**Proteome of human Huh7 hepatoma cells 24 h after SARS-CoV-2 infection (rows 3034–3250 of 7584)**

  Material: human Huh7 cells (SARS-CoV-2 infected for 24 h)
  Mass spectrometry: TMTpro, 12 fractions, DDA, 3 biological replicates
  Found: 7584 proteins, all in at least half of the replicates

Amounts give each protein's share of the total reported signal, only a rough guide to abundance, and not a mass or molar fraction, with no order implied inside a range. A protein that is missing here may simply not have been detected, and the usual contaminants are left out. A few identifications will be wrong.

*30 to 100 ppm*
gene	accession
AAMP	Q13685
ACP2	P11117
AHCYL1	O43865
ALDH1L1	O75891
ANTXR2	P58335
ANXA1	P04083
APP	P05067
ARFGEF1	Q9Y6D6
ARFIP2	P53365
ARL5B	Q96KC2
ARMC1	Q9NVT9
ARSB	P15848
ATP2B4	P23634
ATP6AP2	O75787
BET1	O15155
BIRC6	Q9NR09
BRD1	O95696
BROX	Q5VW32
BTAF1	O14981
C9orf78	Q9NZ63
CAMK1	Q14012
CARS2	Q9HA77
CCDC22	O60826
CCNK	O75909
CCNT1	O60563
CDC20	Q12834
CEP55	Q53EZ4
CHAF1B	Q13112
CHCHD6	Q9BRQ6
CHMP1B	Q7LBR1
CNPY4	Q8N129
COG5	Q9UP83
COG8	Q96MW5
COPS7B	Q9H9Q2
COQ5	Q5HYK3
CRELD2	Q6UXH1
CSRP1	P21291
CTDSPL2	Q05D32
CTH	P32929
CTSL	P07711
CUL5	Q93034
DCK	P27707
DCUN1D1	Q96GG9
DDX28	Q9NUL7
DDX31	Q9H8H2
DHX33	Q9H6R0
DHX57	Q6P158
DICER1	Q9UPY3
DLGAP5	Q15398
DNAJB14	Q8TBM8
DNAJC21	Q5F1R6
DPYSL3	Q14195
DPYSL5	Q9BPU6
DYNC1LI2	O43237
EEF1A2	Q05639
EIF4E2	O60573
EP400	Q96L91
EPB41L5	Q9HCM4
ERCC2	P18074
EXOC3	O60645
EXOC8	Q8IYI6
FDXR	P22570
FHL1	Q13642
FKBP15	Q5T1M5
FRAS1	Q86XX4
GCLM	P48507
GDI1	P31150
GINS3	Q9BRX5
GNAI2	P04899
GNG5	P63218
GPRIN1	Q7Z2K8
GRN	P28799
GTF2H3	Q13889
GUF1	Q8N442
HDDC3	Q8N4P3
HMBS	P08397
HMG20A	Q9NP66
ICMT	O60725
INCENP	Q9NQS7
INTS4	Q96HW7
IQGAP3	Q86VI3
IQSEC1	Q6DN90
IREB2	P48200
IRF2BP1	Q8IU81
ITPR2	Q14571
JAK1	P23458
KCTD12	Q96CX2
KIFC1	Q9BW19
KIN	O60870
LIN7A	O14910
LLGL1	Q15334
LNPK	Q9C0E8
LPGAT1	Q92604
LYRM4	Q9HD34
LYZ	P61626
MAEA	Q7L5Y9
MAP1S	Q66K74
MARK2	Q7KZI7
MECP2	P51608
MED14	O60244
MED16	Q9Y2X0
METTL3	Q86U44
MGST2	Q99735
MMTAG2	Q9BU76
MOB4	Q9Y3A3
MRPL20	Q9BYC9
MRPL30	Q8TCC3
MRPL34	Q9BQ48
MRPL50	Q8N5N7
MRPL53	Q96EL3
MRPS18B	Q9Y676
MT-ATP6	P00846
MT-CO1	P00395
MTPN	P58546
NAGK	Q9UJ70
NAGLU	P54802
NCAPD3	P42695
NDRG3	Q9UGV2
NDUFA5	Q16718
NDUFAF3	Q9BU61
NEFM	P07197
NELFA	Q9H3P2
NELFCD	Q8IXH7
NENF	Q9UMX5
NFKB1	P19838
NME6	O75414
NSRP1	Q9H0G5
NT5C2	P49902
NTMT1	Q9BV86
NUDCD1	Q96RS6
OCRL	Q01968
OGFOD1	Q8N543
ORM1	P02763
PCF11	O94913
PDCD10	Q9BUL8
PFKP	Q01813
PHC2	Q8IXK0
PIP5K1A	Q99755
PITHD1	Q9GZP4
PLXNB1	O43157
POLR2C	P19387
POLR2K	P53803
PPCS	Q9HAB8
PPIE	Q9UNP9
PPOX	P50336
PPP2R5D	Q14738
PRCC	Q92733
PRKAA1	Q13131
PSMD9	O00233
PTDSS1	P48651
QNG1	Q5T6V5
QTRT2	Q9H974
RAB23	Q9ULC3
RABL3	Q5HYI8
RAD23A	P54725
RADX	Q6NSI4
RAI1	Q7Z5J4
RARS2	Q5T160
RBIS	Q8N0T1
RBM15B	Q8NDT2
RBMS1	P29558
RCOR1	Q9UKL0
RIOX1	Q9H6W3
RNASEH2B	Q5TBB1
RNF2	Q99496
RNF213	Q63HN8
ROMO1	P60602
SAP30	O75446
SAP30BP	Q9UHR5
SAR1B	Q9Y6B6
SCAF1	Q9H7N4
SCAF8	Q9UPN6
SCFD2	Q8WU76
SDCBP	O00560
SEC24D	O94855
SELENOF	O60613
SEPHS1	P49903
SFXN4	Q6P4A7
SLC29A1	Q99808
SLC35B2	Q8TB61
SMC5	Q8IY18
SMIM12	Q96EX1
SNX17	Q15036
SPART	Q8N0X7
SPTLC2	O15270
SPTLC3	Q9NUV7
SPTY2D1	Q68D10
SRPK2	P78362
SRSF10	O75494
SRSF2	Q01130
SUPT4H1	P63272
TIMM29	Q9BSF4
TLE3	Q04726
TMEM167A	Q8TBQ9
TMEM223	A0PJW6
TMEM245	Q9H330
TRAPPC8	Q9Y2L5
TRIP6	Q15654
TTN	Q8WZ42
TUBB2B	Q9BVA1
UBE3C	Q15386
UBQLN1	Q9UMX0
UFM1	P61960
UQCC2	Q9BRT2
USE1	Q9NZ43
USP19	O94966
VPS4B	O75351
VPS52	Q8N1B4
VTI1B	Q9UEU0
WARS2	Q9UGM6
XPO6	Q96QU8
YIPF3	Q9GZM5
YRDC	Q86U90
ZNF22	P17026
ZNF280C	Q8ND82
ZNF512	Q96ME7
ZNF593	O00488